**A0A0R0G928 (ubiquitinyl hydrolase 1), Glycine max**

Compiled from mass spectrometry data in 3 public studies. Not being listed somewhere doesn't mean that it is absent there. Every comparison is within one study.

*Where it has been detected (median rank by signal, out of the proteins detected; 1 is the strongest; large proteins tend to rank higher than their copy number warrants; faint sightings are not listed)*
- alternative protein food  rank 900 of 4300 (1 study)
- leaf  rank 1800 of 7200 (1 study)
- seed  rank 1300 of 3500 (1 study)